Protein content of human JSQ3 head and neck squamous carcinoma cells [1-325 of 3255]

JSQ3 is a human head and neck squamous cell carcinoma line from a nasal vestibule tumour that is relatively resistant to ionizing radiation. Whole-cell extracts from cells in active growth were digested in gel and measured by label-free mass spectrometry.

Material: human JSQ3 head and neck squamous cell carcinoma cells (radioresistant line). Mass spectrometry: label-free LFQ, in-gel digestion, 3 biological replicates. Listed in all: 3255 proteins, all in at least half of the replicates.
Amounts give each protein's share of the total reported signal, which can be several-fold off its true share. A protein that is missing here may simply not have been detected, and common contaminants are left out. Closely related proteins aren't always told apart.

rank	symbol	accession	protein	share (%)	detected_in
1	ACTG1	P63261	Actin, cytoplasmic 2	3.9	3/3
2	GAPDH	P04406	Glyceraldehyde-3-phosphate dehydrogenase	3.1	3/3
3	HSP90AB1	P08238	Heat shock protein HSP 90-beta	2	3/3
4	MYH9	P35579	Myosin-9	1.7	3/3
5	EEF1A1	P68104	Elongation factor 1-alpha 1	1.3	3/3
6	NPM1	P06748	Nucleophosmin	1.2	3/3
7	PKM	P14618	Pyruvate kinase PKM	1.1	3/3
8	ENO1	P06733	Alpha-enolase	1.1	3/3
9	ANXA2	P07355	Annexin A2	1.1	3/3
10	TUBA1B	P68363	Tubulin alpha-1B chain	1	3/3
11	HSPA8	P11142	Heat shock cognate 71 kDa protein	1	3/3
12	AHNAK	Q09666	Neuroblast differentiation-associated protein AHNAK	0.99	3/3
13	HSPB1	P04792	Heat shock protein beta-1	0.98	3/3
14	ACTN4	O43707	Alpha-actinin-4	0.97	3/3
15	FLNA	Q60FE5	Filamin A	0.9	3/3
16	TPI1	P60174	Triosephosphate isomerase	0.84	3/3
17	TUBB4B	P68371	Tubulin beta-4B chain	0.84	3/3
18	EEF2	P13639	Elongation factor 2	0.83	3/3
19	HSPD1	P10809	60 kDa heat shock protein, mitochondrial	0.75	3/3
20	ALDOA	P04075	Fructose-bisphosphate aldolase A	0.74	3/3
21	SFN	P31947	14-3-3 protein sigma	0.72	3/3
22	YWHAZ	P63104	14-3-3 protein zeta/delta	0.7	3/3
23	HSP90AA1	P07900	Heat shock protein HSP 90-alpha	0.69	3/3
24	PLEC	Q15149	Plectin	0.67	3/3
25	CFL1	G3V1A4	Cofilin-1	0.66	3/3
26	PPIA	P62937	Peptidyl-prolyl cis-trans isomerase A	0.65	3/3
27	HNRNPA1	F8W6I7	Heterogeneous nuclear ribonucleoprotein A1	0.62	3/3
28	HNRNPA2B1	P22626	Heterogeneous nuclear ribonucleoproteins A2/B1	0.57	3/3
29	LDHA	P00338	L-lactate dehydrogenase A chain	0.57	3/3
30	FLNB	O75369	Filamin-B	0.55	3/3
31	EIF5A	P63241	Eukaryotic translation initiation factor 5A-1	0.55	3/3
32	ANXA1	P04083	Annexin A1	0.51	3/3
33	FASN	P49327	Fatty acid synthase	0.51	3/3
34	PRDX1	Q06830	Peroxiredoxin-1	0.51	3/3
35	NME1-NME2	Q32Q12	Nucleoside diphosphate kinase	0.47	3/3
36	EEF1G	P26641	Elongation factor 1-gamma	0.45	3/3
37	NCL	P19338	Nucleolin	0.44	3/3
38	RPL6	Q02878	Large ribosomal subunit protein eL6	0.42	3/3
39	RPL7	P18124	Large ribosomal subunit protein uL30	0.41	3/3
40	TPM3	P06753	Tropomyosin alpha-3 chain	0.4	3/3
41	RPSA	C9J9K3	40S ribosomal protein SA	0.4	3/3
42	GSTP1	P09211	Glutathione S-transferase P	0.39	3/3
43	P4HB	P07237	Protein disulfide-isomerase	0.38	3/3
44	EEF1D	E9PRY8	Elongation factor 1-delta	0.38	3/3
45	RPLP0	P05388	Large ribosomal subunit protein uL10	0.37	3/3
46	ACTN1	P12814	Alpha-actinin-1	0.36	3/3
47	HNRNPC	P07910	Heterogeneous nuclear ribonucleoproteins C1/C2	0.36	3/3
48	PFN1	P07737	Profilin-1	0.35	3/3
49	PGK1	P00558	Phosphoglycerate kinase 1	0.33	3/3
50	YWHAE	P62258	14-3-3 protein epsilon	0.32	3/3
51	RPL4	P36578	Large ribosomal subunit protein uL4	0.32	3/3
52	HNRNPU	Q00839	Heterogeneous nuclear ribonucleoprotein U	0.31	3/3
53	RPL7A	P62424	Large ribosomal subunit protein eL8	0.3	3/3
54	EIF4A1	P60842	Eukaryotic initiation factor 4A-I	0.3	3/3
55	RPS9	A0A024R4M0	40S ribosomal protein S9	0.3	3/3
56	SLC3A2	F5GZS6	4F2 cell-surface antigen heavy chain	0.3	3/3
57	HSP90B1	P14625	Endoplasmin	0.29	3/3
58	SET	Q01105	Protein SET	0.29	3/3
59	HSPA1B	P0DMV9	Heat shock 70 kDa protein 1B	0.27	3/3
60	RPS4X	P62701	Small ribosomal subunit protein eS4, X isoform	0.27	3/3
61	HSPA5	P11021	Endoplasmic reticulum chaperone BiP	0.27	3/3
62	RPL18	J3QQ67	60S ribosomal protein L18	0.27	3/3
63	RPS3A	P61247	Small ribosomal subunit protein eS1	0.27	3/3
64	EZR	P15311	Ezrin	0.26	3/3
65	RPS27A	P62979	Ubiquitin-ribosomal protein eS31 fusion protein	0.26	3/3
66	TAGLN2	P37802	Transgelin-2	0.26	3/3
67	RACK1	P63244	Small ribosomal subunit protein RACK1	0.25	3/3
68	RPS13	P62277	Small ribosomal subunit protein uS15	0.25	3/3
69	H4C1	P62805	Histone H4	0.25	3/3
70	CLTC	A0A087WVQ6	Clathrin heavy chain 1	0.25	3/3
71	RPS2	P15880	Small ribosomal subunit protein uS5	0.24	3/3
72	CANX	P27824	Calnexin	0.24	3/3
73	PDLIM1	O00151	PDZ and LIM domain protein 1	0.24	3/3
74	PGAM1	P18669	Phosphoglycerate mutase 1	0.24	3/3
75	VCP	P55072	Transitional endoplasmic reticulum ATPase	0.23	3/3
76	RPLP2	P05387	Large ribosomal subunit protein P2	0.23	3/3
77	RPS3	P23396	Small ribosomal subunit protein uS3	0.23	3/3
78	RAN	J3KQE5	GTP-binding nuclear protein Ran	0.23	3/3
79	RPL13	P26373	Large ribosomal subunit protein eL13	0.23	3/3
80	ACTC1	P68032	Actin, alpha cardiac muscle 1	0.22	3/3
81	HNRNPK	P61978	Heterogeneous nuclear ribonucleoprotein K	0.22	3/3
82	LMNA	P02545	Prelamin-A/C	0.22	3/3
83	RPS7	P62081	Small ribosomal subunit protein eS7	0.21	3/3
84	CCT2	P78371	T-complex protein 1 subunit beta	0.2	3/3
85	VCL	P18206	Vinculin	0.2	3/3
86	RPS8	P62241	Small ribosomal subunit protein eS8	0.2	3/3
87	RPL8	P62917	Large ribosomal subunit protein uL2	0.2	3/3
88	EPPK1	A0A075B730	Epiplakin	0.2	3/3
89	RPS18	P62269	Small ribosomal subunit protein uS13	0.2	3/3
90	TKT	P29401	Transketolase	0.2	3/3
91	PRKDC	P78527	DNA-dependent protein kinase catalytic subunit	0.2	3/3
92	KPNB1	Q14974	Importin subunit beta-1	0.2	3/3
93	RPS5	M0R0F0	40S ribosomal protein S5	0.19	3/3
94	PPA1	Q15181	Inorganic pyrophosphatase	0.19	3/3
95	HMGB1	P09429	High mobility group protein B1	0.19	3/3
96	HSPA9	P38646	Stress-70 protein, mitochondrial	0.19	3/3
97	PA2G4	Q9UQ80	Proliferation-associated protein 2G4	0.19	3/3
98	PTGES3	A0A087WYT3	Prostaglandin E synthase 3	0.19	3/3
99	MYOF	Q9NZM1	Myoferlin	0.19	3/3
100	ACTBL2	Q562R1	Beta-actin-like protein 2	0.18	3/3
101	ATP5F1B	P06576	ATP synthase F(1) complex subunit beta, mitochondrial	0.18	3/3
102	RANBP1	P43487	Ran-specific GTPase-activating protein	0.18	3/3
103	YBX1	P67809	Y-box-binding protein 1	0.17	3/3
104	IQGAP1	P46940	Ras GTPase-activating-like protein IQGAP1	0.17	3/3
105	MSN	P26038	Moesin	0.17	3/3
106	PDE6H	F8W1R7	Myosin light polypeptide 6	0.17	3/3
107	POP1	Q99575	Ribonucleases P/MRP protein subunit POP1	0.16	3/3
108	TPM4	P67936	Tropomyosin alpha-4 chain	0.16	3/3
109	RPL17	A0A087WXM6	60S ribosomal protein L17	0.16	3/3
110	NACA	F8VZJ2	Nascent polypeptide-associated complex subunit alpha	0.16	3/3
111	HNRNPD	Q14103	Heterogeneous nuclear ribonucleoprotein D0	0.16	3/3
112	PRDX6	P30041	Peroxiredoxin-6	0.16	3/3
113	YWHAB	P31946	14-3-3 protein beta/alpha	0.16	3/3
114	MDH2	P40926	Malate dehydrogenase, mitochondrial	0.16	3/3
115	SERBP1	Q8NC51	SERPINE1 mRNA-binding protein 1	0.15	3/3
116	TUBB	Q5JP53	Tubulin beta chain	0.15	3/3
117	RPL15	P61313	Large ribosomal subunit protein eL15	0.15	3/3
118	DYNC1H1	Q14204	Cytoplasmic dynein 1 heavy chain 1	0.15	3/3
119	EIF4G1	E9PGM1	Eukaryotic translation initiation factor 4 gamma 1	0.15	3/3
120	PDIA3	P30101	Protein disulfide-isomerase A3	0.15	3/3
121	FSCN1	Q16658	Fascin	0.15	3/3
122	GOT2	P00505	Aspartate aminotransferase, mitochondrial	0.15	3/3
123	RPS19	P39019	Small ribosomal subunit protein eS19	0.15	3/3
124	RPL12	P30050	Large ribosomal subunit protein uL11	0.15	3/3
125	ALDH1A3	P47895	Retinaldehyde dehydrogenase 3	0.15	3/3
126	RPL10	P27635	Large ribosomal subunit protein uL16	0.15	3/3
127	LASP1	Q14847	LIM and SH3 domain protein 1	0.15	3/3
128	RPL26	P61254	Large ribosomal subunit protein uL24	0.14	3/3
129	RPS16	P62249	Small ribosomal subunit protein uS9	0.14	3/3
130	ATP5F1A	P25705	ATP synthase F(1) complex subunit alpha, mitochondrial	0.14	3/3
131	MTHFD1	P11586	C-1-tetrahydrofolate synthase, cytoplasmic	0.14	3/3
132	RPS11	P62280	Small ribosomal subunit protein uS17	0.14	3/3
133	LRRC59	Q96AG4	Leucine-rich repeat-containing protein 59	0.14	3/3
134	CALR	P27797	Calreticulin	0.14	3/3
135	RPL27	P61353	Large ribosomal subunit protein eL27	0.14	3/3
136	LRPPRC	P42704	Leucine-rich PPR motif-containing protein, mitochondrial	0.14	3/3
137	RPL3	P39023	Large ribosomal subunit protein uL3	0.14	3/3
138	STIP1	P31948	Stress-induced-phosphoprotein 1	0.14	3/3
139	AHCY	P23526	Adenosylhomocysteinase	0.14	3/3
140	SPTAN1	Q13813	Spectrin alpha chain, non-erythrocytic 1	0.14	3/3
141	TUFM	P49411	Elongation factor Tu, mitochondrial	0.14	3/3
142	RPL14	P50914	Large ribosomal subunit protein eL14	0.14	3/3
143	KRT18	P05783	Keratin, type I cytoskeletal 18	0.14	3/3
144	ANP32A	H0YN26	Acidic leucine-rich nuclear phosphoprotein 32 family member A	0.14	3/3
145	LDHB	P07195	L-lactate dehydrogenase B chain	0.13	3/3
146	GANAB	Q14697	Neutral alpha-glucosidase AB	0.13	3/3
147	TPT1	P13693	Translationally-controlled tumor protein	0.13	3/3
148	EPRS1	P07814	Bifunctional glutamate/proline--tRNA ligase	0.13	3/3
149	RPL19	J3QR09	Ribosomal protein L19	0.13	3/3
150	FKBP4	Q02790	Peptidyl-prolyl cis-trans isomerase FKBP4	0.13	3/3
151	SRSF3	P84103	Serine/arginine-rich splicing factor 3	0.13	3/3
152	CCT4	P50991	T-complex protein 1 subunit delta	0.13	3/3
153	GPI	A0A0A0MTS2	Glucose-6-phosphate isomerase	0.13	3/3
154	CCT8	P50990	T-complex protein 1 subunit theta	0.13	3/3
155	PABPC1	P11940	Polyadenylate-binding protein 1	0.13	3/3
156	PCBP2	Q15366	Poly(rC)-binding protein 2	0.13	3/3
157	H2BC21	Q16778	Histone H2B type 2-E	0.12	3/3
158	RPL23A	P62750	Large ribosomal subunit protein uL23	0.12	3/3
159	RPL9	Q53Z07	60S ribosomal protein L9	0.12	3/3
160	SERPINH1	P50454	Serpin H1	0.12	3/3
161	CCT3	P49368	T-complex protein 1 subunit gamma	0.12	3/3
162	RPS17	P08708	Small ribosomal subunit protein eS17	0.12	3/3
163	CCT5	P48643	T-complex protein 1 subunit epsilon	0.12	3/3
164	PSMD2	Q13200	26S proteasome non-ATPase regulatory subunit 2	0.12	3/3
165	RPL10A	P62906	Large ribosomal subunit protein uL1	0.12	3/3
166	SRSF1	J3KTL2	Serine/arginine-rich splicing factor 1	0.12	3/3
167	CLIC1	O00299	Chloride intracellular channel protein 1	0.12	3/3
168	CSE1L	P55060	Exportin-2	0.12	3/3
169	RPS25	P62851	Small ribosomal subunit protein eS25	0.12	3/3
170	ARHGDIA	P52565	Rho GDP-dissociation inhibitor 1	0.12	3/3
171	CAP1	Q01518	Adenylyl cyclase-associated protein 1	0.11	3/3
172	RPL27A	P46776	Large ribosomal subunit protein uL15	0.11	3/3
173	HNRNPH1	G8JLB6	Heterogeneous nuclear ribonucleoprotein H	0.11	3/3
174	ANXA5	P08758	Annexin A5	0.11	3/3
175	EIF3A	Q14152	Eukaryotic translation initiation factor 3 subunit A	0.11	3/3
176	RPL23	P62829	Large ribosomal subunit protein uL14	0.11	3/3
177	CCT6A	P40227	T-complex protein 1 subunit zeta	0.11	3/3
178	UBA1	P22314	Ubiquitin-like modifier-activating enzyme 1	0.11	3/3
179	PARK7	Q99497	Parkinson disease protein 7	0.11	3/3
180	XRCC6	P12956	X-ray repair cross-complementing protein 6	0.11	3/3
181	CAV1	Q03135	Caveolin-1	0.11	3/3
182	RPL32	D3YTB1	60S ribosomal protein L32	0.11	3/3
183	HSPA4	P34932	Heat shock 70 kDa protein 4	0.11	3/3
184	GDI2	P50395	Rab GDP dissociation inhibitor beta	0.11	3/3
185	TCP1	P17987	T-complex protein 1 subunit alpha	0.11	3/3
186	RPS14	P62263	Small ribosomal subunit protein uS11	0.11	3/3
187	PLS3	P13797	Plastin-3	0.11	3/3
188	OAT	P04181	Ornithine aminotransferase, mitochondrial	0.11	3/3
189	SYNCRIP	O60506	Heterogeneous nuclear ribonucleoprotein Q	0.11	3/3
190	TFAP4	Q01664	Transcription factor AP-4	0.11	2/3
191	CKAP4	Q07065	Cytoskeleton-associated protein 4	0.11	3/3
192	SFPQ	P23246	Splicing factor, proline- and glutamine-rich	0.11	3/3
193	ANP32B	Q92688	Acidic leucine-rich nuclear phosphoprotein 32 family member B	0.11	3/3
194	YWHAQ	P27348	14-3-3 protein theta	0.11	3/3
195	H3C1	P68431	Histone H3.1	0.1	3/3
196	PPIB	P23284	Peptidyl-prolyl cis-trans isomerase B	0.1	3/3
197	HDGF	P51858	Hepatoma-derived growth factor	0.1	3/3
198	RPS6	P62753	Small ribosomal subunit protein eS6	0.1	3/3
199	RPL5	P46777	Large ribosomal subunit protein uL18	0.1	3/3
200	MYL12A	J3QRS3	Myosin regulatory light chain 12A	0.1	3/3
201	HNRNPA3	P51991	Heterogeneous nuclear ribonucleoprotein A3	0.1	3/3
202	PSMA1	P25786	Proteasome subunit alpha type-1	0.1	3/3
203	KTN1	Q86UP2	Kinectin	0.1	3/3
204	CCT7	Q99832	T-complex protein 1 subunit eta	0.1	3/3
205	HNRNPAB	D6R9P3	Heterogeneous nuclear ribonucleoprotein A/B	0.1	3/3
206	GART	P22102	Trifunctional purine biosynthetic protein adenosine-3	0.1	3/3
207	RPLP1	P05386	Large ribosomal subunit protein P1	0.1	3/3
208	XRCC5	P13010	X-ray repair cross-complementing protein 5	0.1	3/3
209	SRSF7	A0A0B4J1Z1	Serine/arginine-rich splicing factor 7	0.099	3/3
210	EEF1B2	P24534	Elongation factor 1-beta	0.098	3/3
211	RPL11	P62913	Large ribosomal subunit protein uL5	0.098	3/3
212	ILF3	Q12906	Interleukin enhancer-binding factor 3	0.097	3/3
213	RPL31	P62899	Large ribosomal subunit protein eL31	0.096	3/3
214	HSPE1	P61604	10 kDa heat shock protein, mitochondrial	0.096	3/3
215	RPL24	C9JXB8	60S ribosomal protein L24	0.096	3/3
216	RPS23	P62266	Small ribosomal subunit protein uS12	0.095	3/3
217	DDX21	Q9NR30	Nucleolar RNA helicase 2	0.095	3/3
218	PRDX5	P30044	Peroxiredoxin-5, mitochondrial	0.095	3/3
219	RPL18A	M0R117	60S ribosomal protein L18a	0.093	3/3
220	TPD52L2	O43399	Tumor protein D54	0.093	3/3
221	PDIA4	P13667	Protein disulfide-isomerase A4	0.093	3/3
222	MDH1	P40925	Malate dehydrogenase, cytoplasmic	0.093	3/3
223	CTNNA1	P35221	Catenin alpha-1	0.092	3/3
224	RHOA	P61586	Transforming protein RhoA	0.092	3/3
225	IMPDH2	P12268	Inosine-5'-monophosphate dehydrogenase 2	0.092	3/3
226	DDX5	J3KTA4	Probable ATP-dependent RNA helicase DDX5	0.091	3/3
227	G3BP1	Q13283	Ras GTPase-activating protein-binding protein 1	0.089	3/3
228	NAP1L1	F8VY35	Nucleosome assembly protein 1-like 1	0.089	3/3
229	DDX3X	A0A0D9SFB3	ATP-dependent RNA helicase DDX3X	0.088	3/3
230	PTBP1	A6NLN1	Polypyrimidine tract-binding protein 1	0.088	3/3
231	BTF3	P20290	Transcription factor BTF3	0.088	3/3
232	SERPINB5	P36952	Serpin B5	0.087	3/3
233	RPL35	P42766	Large ribosomal subunit protein uL29	0.087	3/3
234	PCNA	P12004	Proliferating cell nuclear antigen	0.086	3/3
235	H1-2	P16403	Histone H1.2	0.085	3/3
236	PPP2R1A	P30153	Serine/threonine-protein phosphatase 2A 65 kDa regulatory subunit A alpha isoform	0.085	3/3
237	TLN1	Q9Y490	Talin-1	0.085	3/3
238	RPL22	P35268	Large ribosomal subunit protein eL22	0.084	3/3
239	OLA1	J3KQ32	Obg-like ATPase 1	0.083	3/3
240	RPS12	P25398	Small ribosomal subunit protein eS12	0.082	3/3
241	NUDC	Q9Y266	Nuclear migration protein nudC	0.082	3/3
242	RPL21	P46778	Large ribosomal subunit protein eL21	0.082	3/3
243	SLC7A5	Q01650	Large neutral amino acids transporter small subunit 1	0.082	3/3
244	EIF2S1	P05198	Eukaryotic translation initiation factor 2 subunit 1	0.081	3/3
245	PCBP1	Q15365	Poly(rC)-binding protein 1	0.081	3/3
246	DHX9	Q08211	ATP-dependent RNA helicase A	0.081	3/3
247	MATR3	A8MXP9	Matrin-3	0.08	3/3
248	PSMA7	O14818	Proteasome subunit alpha type-7	0.08	3/3
249	DSP	P15924	Desmoplakin	0.08	3/3
250	RPS20	P60866	Small ribosomal subunit protein uS10	0.08	3/3
251	EIF4H	Q15056	Eukaryotic translation initiation factor 4H	0.078	3/3
252	C1QBP	Q07021	Complement component 1 Q subcomponent-binding protein, mitochondrial	0.078	3/3
253	ACLY	P53396	ATP-citrate synthase	0.078	3/3
254	IDH1	O75874	Isocitrate dehydrogenase [NADP] cytoplasmic	0.078	3/3
255	HNRNPM	P52272	Heterogeneous nuclear ribonucleoprotein M	0.078	3/3
256	SPTBN1	Q01082	Spectrin beta chain, non-erythrocytic 1	0.076	3/3
257	WDR1	O75083	WD repeat-containing protein 1	0.076	3/3
258	TXN	P10599	Thioredoxin	0.075	3/3
259	DDX39B	Q13838	Spliceosome RNA helicase DDX39B	0.075	3/3
260	PDE4D	Q08499	3',5'-cyclic-AMP phosphodiesterase 4D	0.075	3/3
261	GCN1	Q92616	Stalled ribosome sensor GCN1	0.075	3/3
262	ITGB4	P16144	Integrin beta-4	0.074	3/3
263	ATIC	P31939	Bifunctional purine biosynthesis protein ATIC	0.074	3/3
264	EIF2S3	P41091	Eukaryotic translation initiation factor 2 subunit 3	0.074	3/3
265	CLTB	P09497	Clathrin light chain B	0.074	3/3
266	RPS26	P62854	Small ribosomal subunit protein eS26	0.073	3/3
267	RARS1	P54136	Arginine--tRNA ligase, cytoplasmic	0.072	3/3
268	MIF	P14174	Macrophage migration inhibitory factor	0.071	3/3
269	RAB7A	P51149	Ras-related protein Rab-7a	0.07	3/3
270	FABP5	Q01469	Fatty acid-binding protein 5	0.07	3/3
271	RPL28	P46779	Large ribosomal subunit protein eL28	0.07	3/3
272	EIF5B	A0A087WUT6	Eukaryotic translation initiation factor 5B	0.07	3/3
273	RPL13A	P40429	Large ribosomal subunit protein uL13	0.07	3/3
274	CNN2	B4DDF4	Calponin-2	0.069	3/3
275	PEBP1	P30086	Phosphatidylethanolamine-binding protein 1	0.069	3/3
276	PSME1	Q06323	Proteasome activator complex subunit 1	0.068	3/3
277	AARS1	P49588	Alanine--tRNA ligase, cytoplasmic	0.068	3/3
278	VAPA	Q9P0L0	Vesicle-associated membrane protein-associated protein A	0.068	3/3
279	CAND1	Q86VP6	Cullin-associated NEDD8-dissociated protein 1	0.068	3/3
280	ANXA8L1	Q5VT79	Annexin A8-like protein 1	0.067	3/3
281	RRBP1	Q9P2E9	Ribosome-binding protein 1	0.065	3/3
282	HMGA1	P17096	High mobility group protein HMG-I/HMG-Y	0.065	3/3
283	TARS1	P26639	Threonine--tRNA ligase 1, cytoplasmic	0.065	3/3
284	UBE2N	P61088	Ubiquitin-conjugating enzyme E2 N	0.065	3/3
285	EEF1A2	Q05639	Elongation factor 1-alpha 2	0.064	3/3
286	APEX1	P27695	DNA repair nuclease/redox regulator APEX1	0.064	3/3
287	RPN1	P04843	Dolichyl-diphosphooligosaccharide--protein glycosyltransferase subunit 1	0.064	3/3
288	CAPZA1	P52907	F-actin-capping protein subunit alpha-1	0.064	3/3
289	SND1	Q7KZF4	Staphylococcal nuclease domain-containing protein 1	0.064	3/3
290	CTNND1	O60716	Catenin delta-1	0.063	3/3
291	STRAP	Q9Y3F4	Serine-threonine kinase receptor-associated protein	0.063	3/3
292	RAB11B	Q15907	Ras-related protein Rab-11B	0.063	3/3
293	RPL30	E5RI99	60S ribosomal protein L30	0.063	3/3
294	NASP	P49321	Nuclear autoantigenic sperm protein	0.063	3/3
295	PSMA5	P28066	Proteasome subunit alpha type-5	0.062	3/3
296	NPEPPS	E9PLK3	Puromycin-sensitive aminopeptidase	0.062	3/3
297	MAPRE1	Q15691	Microtubule-associated protein RP/EB family member 1	0.061	3/3
298	TPD52	P55327	Tumor protein D52	0.061	3/3
299	PHB1	P35232	Prohibitin 1	0.061	3/3
300	IPO5	O00410	Importin-5	0.061	3/3
301	COTL1	Q14019	Coactosin-like protein	0.061	3/3
302	EIF3B	P55884	Eukaryotic translation initiation factor 3 subunit B	0.061	3/3
303	PSMB5	P28074	Proteasome subunit beta type-5	0.061	3/3
304	RPL29	P47914	Large ribosomal subunit protein eL29	0.061	3/3
305	CAPN1	P07384	Calpain-1 catalytic subunit	0.061	3/3
306	CTTN	Q14247	Src substrate cortactin	0.061	3/3
307	HSPH1	Q92598	Heat shock protein 105 kDa	0.06	3/3
308	PHB2	J3KPX7	Prohibitin-2	0.059	3/3
309	PDIA6	Q15084	Protein disulfide-isomerase A6	0.059	3/3
310	THBS1	P07996	Thrombospondin-1	0.059	3/3
311	GARS1	P41250	Glycine--tRNA ligase	0.059	3/3
312	CDC42	P60953	Cell division control protein 42 homolog	0.059	3/3
313	ST13	P50502	Hsc70-interacting protein	0.058	3/3
314	USP5	P45974	Ubiquitin carboxyl-terminal hydrolase 5	0.058	3/3
315	ARL6IP1	H3BN98	ADP-ribosylation factor-like protein 6-interacting protein 1	0.058	3/3
316	KIF5B	P33176	Kinesin-1 heavy chain	0.058	3/3
317	PSME2	A0A087X1Z3	Proteasome activator complex subunit 2	0.058	3/3
318	H2AC20	Q16777	Histone H2A type 2-C	0.058	3/3
319	FKBP3	Q00688	Peptidyl-prolyl cis-trans isomerase FKBP3	0.057	3/3
320	NUP205	Q92621	Nuclear pore complex protein Nup205	0.057	3/3
321	MYO1B	O43795	Unconventional myosin-Ib	0.057	3/3
322	YBX3	P16989	Y-box-binding protein 3	0.057	3/3
323	YWHAG	P61981	14-3-3 protein gamma	0.057	3/3
324	TRIM28	Q13263	Transcription intermediary factor 1-beta	0.056	3/3
325	HNRNPL	P14866	Heterogeneous nuclear ribonucleoprotein L	0.056	3/3

Abundant housekeeping proteins dominate the top: actin, GAPDH, HSP90, non-muscle myosin-9 and translation elongation factors. The epithelial 14-3-3 sigma (stratifin) and the lipogenic enzyme fatty acid synthase also rank among the most abundant proteins.